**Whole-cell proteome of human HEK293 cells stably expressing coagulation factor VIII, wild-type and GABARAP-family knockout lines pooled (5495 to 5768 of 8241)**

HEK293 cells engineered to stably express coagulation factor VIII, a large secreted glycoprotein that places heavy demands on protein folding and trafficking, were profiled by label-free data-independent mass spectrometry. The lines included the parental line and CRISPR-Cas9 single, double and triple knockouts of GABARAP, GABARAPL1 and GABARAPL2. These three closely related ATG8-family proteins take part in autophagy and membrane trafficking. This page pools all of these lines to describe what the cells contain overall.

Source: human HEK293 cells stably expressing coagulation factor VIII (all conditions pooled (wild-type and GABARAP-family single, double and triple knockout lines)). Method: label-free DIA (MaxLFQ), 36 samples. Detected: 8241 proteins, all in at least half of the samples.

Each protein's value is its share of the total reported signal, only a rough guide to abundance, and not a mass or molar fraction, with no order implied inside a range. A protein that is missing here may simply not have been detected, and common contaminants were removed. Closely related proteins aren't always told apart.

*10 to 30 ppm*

| gene | description |
| --- | --- |
| ABHD16A | Phosphatidylserine lipase ABHD16A |
| ACSF2 | Medium-chain acyl-CoA ligase ACSF2, mitochondrial |
| AFG1L | AFG1-like ATPase |
| AHCYL2 | Adenosylhomocysteinase 3 |
| AKAP10 | A-kinase anchor protein 10, mitochondrial |
| AKT3 | RAC-gamma serine/threonine-protein kinase |
| ALDH1A2 | Retinal dehydrogenase 2 |
| ALG11 | GDP-Man:Man(3)GlcNAc(2)-PP-Dol alpha-1,2-mannosyltransferase |
| ALG12 | Dol-P-Man:Man(7)GlcNAc(2)-PP-Dol alpha-1,6-mannosyltransferase |
| ANGEL2 | Protein angel homolog 2 |
| ANKRD10 | Ankyrin repeat domain-containing protein 10 |
| AP4E1 | AP-4 complex subunit epsilon-1 |
| APOL2 | Apolipoprotein L2 |
| ARHGAP8 | Rho GTPase-activating protein 8 |
| ARHGEF16 | Rho guanine nucleotide exchange factor 16 |
| ASB6 | Ankyrin repeat and SOCS box protein 6 |
| BANP | Protein BANP |
| BCL2L11 | Bcl-2-like protein 11 |
| BCL9 | B-cell CLL/lymphoma 9 protein |
| BNIP2 | BCL2/adenovirus E1B 19 kDa protein-interacting protein 2 |
| C6orf120 | UPF0669 protein C6orf120 |
| C9orf40 | Uncharacterized protein C9orf40 |
| CAAP1 | Caspase activity and apoptosis inhibitor 1 |
| CAMK4 | Calcium/calmodulin-dependent protein kinase type IV |
| CAP2 | Adenylyl cyclase-associated protein 2 |
| CAPG | Macrophage-capping protein |
| CCNB2 | G2/mitotic-specific cyclin-B2 |
| CENPQ | Centromere protein Q |
| CEP85L | Centrosomal protein of 85 kDa-like |
| CERS1 | Ceramide synthase 1 |
| CHCHD7 | Coiled-coil-helix-coiled-coil-helix domain-containing protein 7 |
| CLCN5 | H(+)/Cl(-) exchange transporter 5 |
| CNOT6 | CCR4-NOT transcription complex subunit 6 |
| COX19 | Cytochrome c oxidase assembly protein COX19 |
| CRCP | DNA-directed RNA polymerase III subunit RPC9 |
| CYTH1 | Cytohesin-1 |
| DAG1 | Dystroglycan 1 |
| DCAF5 | DDB1- and CUL4-associated factor 5 |
| DCAF6 | DDB1- and CUL4-associated factor 6 |
| DEPDC1 | DEP domain-containing protein 1A |
| DESI2 | Deubiquitinase DESI2 |
| DGCR8 | Microprocessor complex subunit DGCR8 |
| DIPK1B | Divergent protein kinase domain 1B |
| DIS3L | DIS3-like exonuclease 1 |
| DMAC2 | Distal membrane-arm assembly complex protein 2 |
| DMAC2L | ATP synthase subunit s, mitochondrial |
| DNAJC1 | DnaJ homolog subfamily C member 1 |
| DNMBP | Dynamin-binding protein |
| DTL | Denticleless protein homolog |
| DUS1L | tRNA-dihydrouridine(16/17) synthase [NAD(P)(+)]-like |
| DXO | Decapping and exoribonuclease protein |
| EGFR | Epidermal growth factor receptor |
| ERAP1 | Endoplasmic reticulum aminopeptidase 1 |
| ERICH1 | Glutamate-rich protein 1 |
| ERLEC1 | Endoplasmic reticulum lectin 1 |
| FAM32A | Protein FAM32A |
| FAM3A | Protein FAM3A |
| FARP1 | FERM, ARHGEF and pleckstrin domain-containing protein 1 |
| FAS | Tumor necrosis factor receptor superfamily member 6 |
| FASTKD5 | FAST kinase domain-containing protein 5, mitochondrial |
| FBXL18 | F-box/LRR-repeat protein 18 |
| FBXO45 | F-box/SPRY domain-containing protein 1 |
| FBXO9 | F-box only protein 9 |
| FEM1A | Protein fem-1 homolog A |
| FUCA2 | Plasma alpha-L-fucosidase |
| GANC | Neutral alpha-glucosidase C |
| GLIPR2 | Golgi-associated plant pathogenesis-related protein 1 |
| GPC4 | Glypican-4 |
| GRAMD1A | Protein Aster-A |
| GRAMD1B | Protein Aster-B |
| GRB10 | Growth factor receptor-bound protein 10 |
| GTF2H3 | General transcription factor IIH subunit 3 |
| HSP90AA4P | Putative heat shock protein HSP 90-alpha A4 |
| IGFN1 | Immunoglobulin-like and fibronectin type III domain-containing protein 1 |
| INTS8 | Integrator complex subunit 8 |
| ISCA1 | Iron-sulfur cluster assembly 1 homolog, mitochondrial |
| ITGA2 | Integrin alpha-2 |
| KCTD1 | BTB/POZ domain-containing protein KCTD1 |
| KDM2A | Lysine-specific demethylase 2A |
| KDM3A | Lysine-specific demethylase 3A |
| KIF1C | Kinesin-like protein KIF1C |
| LIN28B | Protein lin-28 homolog B |
| LIPE | Hormone-sensitive lipase |
| MAN1B1 | Endoplasmic reticulum mannosyl-oligosaccharide 1,2-alpha-mannosidase |
| MANBA | Beta-mannosidase |
| MAP3K21 | Mitogen-activated protein kinase kinase kinase 21 |
| MCL1 | Induced myeloid leukemia cell differentiation protein Mcl-1 |
| MED28 | Mediator of RNA polymerase II transcription subunit 28 |
| METTL15 | 12S rRNA N(4)-cytidine methyltransferase METTL15 |
| MID1 | E3 ubiquitin-protein ligase Midline-1 |
| MIDEAS | Mitotic deacetylase-associated SANT domain protein |
| MIF4GD | MIF4G domain-containing protein |
| MNT | Max-binding protein MNT |
| MPP7 | MAGUK p55 subfamily member 7 |
| MSRB3 | Methionine-R-sulfoxide reductase B3 |
| MTARC2 | Mitochondrial amidoxime reducing component 2 |
| MTERF4 | Transcription termination factor 4, mitochondrial |
| MZF1 | Myeloid zinc finger 1 |
| N4BP1 | NEDD4-binding protein 1 |
| NAAA | N-acylethanolamine-hydrolyzing acid amidase |
| NDUFC1 | NADH dehydrogenase [ubiquinone] 1 subunit C1, mitochondrial |
| NHSL1 | NHS-like protein 1 |
| NME4 | Nucleoside diphosphate kinase, mitochondrial |
| NMT2 | Glycylpeptide N-tetradecanoyltransferase 2 |
| NOPCHAP1 | NOP protein chaperone 1 |
| NOTCH2 | Neurogenic locus notch homolog protein 2 |
| NRGN | Neurogranin |
| NUDT15 | Nucleotide triphosphate diphosphatase NUDT15 |
| OIP5 | Protein Mis18-beta |
| OPHN1 | Oligophrenin-1 |
| PCBD2 | Pterin-4-alpha-carbinolamine dehydratase 2 |
| PDE4DIP | Myomegalin |
| PDP1 | [Pyruvate dehydrogenase [acetyl-transferring]]-phosphatase 1, mitochondrial |
| PDZD11 | PDZ domain-containing protein 11 |
| PHAF1 | Phagosome assembly factor 1 |
| PHYH | Phytanoyl-CoA dioxygenase, peroxisomal |
| PIK3CA | Phosphatidylinositol 4,5-bisphosphate 3-kinase catalytic subunit alpha isoform |
| PIKFYVE | 1-phosphatidylinositol 3-phosphate 5-kinase |
| PIP4K2A | Phosphatidylinositol 5-phosphate 4-kinase type-2 alpha |
| PKMYT1 | Membrane-associated tyrosine- and threonine-specific cdc2-inhibitory kinase |
| PKP2 | Plakophilin-2 |
| POFUT2 | GDP-fucose protein O-fucosyltransferase 2 |
| POMGNT1 | Protein O-linked-mannose beta-1,2-N-acetylglucosaminyltransferase 1 |
| POMK | Protein O-mannose kinase |
| PPFIA3 | Liprin-alpha-3 |
| PPIC | Peptidyl-prolyl cis-trans isomerase C |
| PPP2R3B | Serine/threonine-protein phosphatase 2A regulatory subunit B'' subunit beta |
| PPP4R4 | Serine/threonine-protein phosphatase 4 regulatory subunit 4 |
| PROSER2 | Proline and serine-rich protein 2 |
| PTGR1 | Prostaglandin reductase 1 |
| R3HDM1 | R3H domain-containing protein 1 |
| RAB2B | Ras-related protein Rab-2B |
| RAB31 | Ras-related protein Rab-31 |
| RABGAP1L | Rab GTPase-activating protein 1-like |
| RANGRF | Ran guanine nucleotide release factor |
| RCOR3 | REST corepressor 3 |
| RIPK4 | Receptor-interacting serine/threonine-protein kinase 4 |
| RIPOR1 | Rho family-interacting cell polarization regulator 1 |
| RIT1 | GTP-binding protein Rit1 |
| RNF213 | E3 ubiquitin-protein ligase RNF213 |
| RNF5 | E3 ubiquitin-protein ligase RNF5 |
| RP9 | Retinitis pigmentosa 9 protein |
| RXRB | Retinoic acid receptor RXR-beta |
| SELENON | Selenoprotein N |
| SENP1 | Sentrin-specific protease 1 |
| SENP8 | Sentrin-specific protease 8 |
| SHC1 | SHC-transforming protein 1 |
| SIN3B | Paired amphipathic helix protein Sin3b |
| SLC18B1 | MFS-type transporter SLC18B1 |
| SLC30A5 | Proton-coupled zinc antiporter SLC30A5 |
| SLC39A11 | Zinc transporter ZIP11 |
| SLC41A3 | Solute carrier family 41 member 3 |
| SLC4A2 | Anion exchange protein 2 |
| SMARCA2 | SWI/SNF-related matrix-associated actin-dependent regulator of chromatin subfamily A member 2 |
| SMG5 | Nonsense-mediated mRNA decay factor SMG5 |
| SRXN1 | Sulfiredoxin-1 |
| SSH3 | Protein phosphatase Slingshot homolog 3 |
| STAT6 | Signal transducer and activator of transcription 6 |
| TAF1 | Transcription initiation factor TFIID subunit 1 |
| TAPBP | Tapasin |
| TARBP1 | tRNA (guanosine(18)-2'-O)-methyltransferase TARBP1 |
| TCEAL3 | Transcription elongation factor A protein-like 3 |
| TFE3 | Transcription factor E3 |
| TM9SF1 | Transmembrane 9 superfamily member 1 |
| TNC | Tenascin |
| TNKS | Poly [ADP-ribose] polymerase tankyrase-1 |
| TRIM56 | E3 ubiquitin-protein ligase TRIM56 |
| TSC1 | Hamartin |
| TYW3 | tRNA wybutosine-synthesizing protein 3 homolog |
| UBE2B | Ubiquitin-conjugating enzyme E2 B |
| UBE2J2 | Ubiquitin-conjugating enzyme E2 J2 |
| USF1 | Upstream stimulatory factor 1 |
| UTP6 | U3 small nucleolar RNA-associated protein 6 homolog |
| WDFY3 | WD repeat and FYVE domain-containing protein 3 |
| WDR81 | WD repeat-containing protein 81 |
| WDR89 | WD repeat-containing protein 89 |
| ZEB2 | Zinc finger E-box-binding homeobox 2 |
| ZFP64 | Zinc finger protein 64 |
| ZFYVE9 | Zinc finger FYVE domain-containing protein 9 |
| ZNF444 | Zinc finger protein 444 |
| ZNF691 | Zinc finger protein 691 |
| ZNF771 | Zinc finger protein 771 |

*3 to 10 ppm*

| symbol | description |
| --- | --- |
| ARHGAP12 | Rho GTPase-activating protein 12 |
| ATG13 | Autophagy-related protein 13 |
| ATP9A | Probable phospholipid-transporting ATPase IIA |
| BORCS7 | BLOC-1-related complex subunit 7 |
| C2orf76 | UPF0538 protein C2orf76 |
| CAMKK2 | Calcium/calmodulin-dependent protein kinase kinase 2 |
| CCDC174 | Coiled-coil domain-containing protein 174 |
| CCDC8 | Coiled-coil domain-containing protein 8 |
| CEP78 | Centrosomal protein of 78 kDa |
| CLGN | Calmegin |
| CNOT4 | CCR4-NOT transcription complex subunit 4 |
| CNTNAP1 | Contactin-associated protein 1 |
| COA1 | Cytochrome c oxidase assembly factor 1 homolog |
| CPNE8 | Copine-8 |
| DGKQ | Diacylglycerol kinase theta |
| DLX5/DLX2 | Homeobox protein DLX-5 |
| DNAAF2 | Protein kintoun |
| DNAJC6 | Auxilin |
| DNTTIP1 | Deoxynucleotidyltransferase terminal-interacting protein 1 |
| EPDR1 | Mammalian ependymin-related protein 1 |
| EPHA7 | Ephrin type-A receptor 7 |
| FAM193A | Protein FAM193A |
| FBXW9 | F-box/WD repeat-containing protein 9 |
| FPGT | Fucose-1-phosphate guanylyltransferase |
| GARRE1 | Granule associated Rac and RHOG effector protein 1 |
| GDAP2 | Ganglioside-induced differentiation-associated protein 2 |
| GGT1 | Glutathione hydrolase 1 proenzyme |
| GLI2 | Zinc finger protein GLI2 |
| GM2A | Ganglioside GM2 activator |
| GPSM2 | G-protein-signaling modulator 2 |
| HDAC5 | Histone deacetylase 5 |
| HDAC7 | Histone deacetylase 7 |
| IFT22 | Intraflagellar transport protein 22 homolog |
| IFT81 | Intraflagellar transport protein 81 homolog |
| INPP1 | Inositol polyphosphate 1-phosphatase |
| LETMD1 | LETM1 domain-containing protein 1 |
| LIMD2 | LIM domain-containing protein 2 |
| LPCAT4 | Lysophospholipid acyltransferase LPCAT4 |
| MAN2A2 | Alpha-mannosidase 2x |
| MAP2 | Microtubule-associated protein 2 |
| MCUR1 | Mitochondrial calcium uniporter regulator 1 |
| MED29 | Mediator of RNA polymerase II transcription subunit 29 |
| MED9 | Mediator of RNA polymerase II transcription subunit 9 |
| MFAP3 | Microfibril-associated glycoprotein 3 |
| Mgu | Uroporphyrinogen-III synthase |
| MTFR1L | Mitochondrial fission regulator 1-like |
| MTMR3 | Phosphatidylinositol-3,5-bisphosphate 3-phosphatase MTMR3 |
| MYBL2 | Myb-related protein B |
| NKX2-4 | Homeobox protein Nkx-2.4 |
| NPEPL1 | Probable aminopeptidase NPEPL1 |
| NUDT12 | NAD-capped RNA hydrolase NUDT12 |
| OMA1 | Metalloendopeptidase OMA1, mitochondrial |
| PDK2 | [Pyruvate dehydrogenase (acetyl-transferring)] kinase isozyme 2, mitochondrial |
| PDSS2 | All trans-polyprenyl-diphosphate synthase PDSS2 |
| PHC3 | Polyhomeotic-like protein 3 |
| PI4K2B | Phosphatidylinositol 4-kinase type 2-beta |
| PLCG2 | 1-phosphatidylinositol 4,5-bisphosphate phosphodiesterase gamma-2 |
| PRMT6 | Protein arginine N-methyltransferase 6 |
| RBL1 | Retinoblastoma-like protein 1 |
| REPIN1 | DNA-binding protein REPIN1 |
| RPUSD3 | Mitochondrial mRNA pseudouridine synthase RPUSD3 |
| SAP30L | Histone deacetylase complex subunit SAP30L |
| SKA2 | Spindle and kinetochore-associated protein 2 |
| SLC31A1 | High affinity copper uptake protein 1 |
| SLC38A9 | Neutral amino acid transporter 9 |
| SLC4A7 | Sodium bicarbonate cotransporter 3 |
| SORBS1 | Sorbin and SH3 domain-containing protein 1 |
| TANGO6 | Transport and Golgi organization protein 6 homolog |
| TARBP2 | RISC-loading complex subunit TARBP2 |
| TEFM | Transcription elongation factor, mitochondrial |
| TIMM10B | Mitochondrial import inner membrane translocase subunit Tim10 B |
| TIMP1 | Metalloproteinase inhibitor 1 |
| TLK1 | Serine/threonine-protein kinase tousled-like 1 |
| TNS3 | Tensin-3 |
| TRIAP1 | TP53-regulated inhibitor of apoptosis 1 |
| TRIM14 | Tripartite motif-containing protein 14 |
| TRIM24 | Transcription intermediary factor 1-alpha |
| TRIM4 | E3 ubiquitin-protein ligase TRIM4 |
| TRMU | Mitochondrial tRNA-specific 2-thiouridylase 1 |
| TTC14 | Tetratricopeptide repeat protein 14 |
| TTC21B | Tetratricopeptide repeat protein 21B |
| UAP1L1 | UDP-N-acetylhexosamine pyrophosphorylase-like protein 1 |
| UBAP1 | Ubiquitin-associated protein 1 |
| UTP11 | Probable U3 small nucleolar RNA-associated protein 11 |
| VTI1A | Vesicle transport through interaction with t-SNAREs homolog 1A |
| WDR13 | WD repeat-containing protein 13 |
| WDR47 | WD repeat-containing protein 47 |
| WDR62 | WD repeat-containing protein 62 |
| ZC3H8 | Zinc finger CCCH domain-containing protein 8 |
| ZNF574 | Zinc finger protein 574 |
| ZNF579 | Zinc finger protein 579 |
| ZZZ3 | ZZ-type zinc finger-containing protein 3 |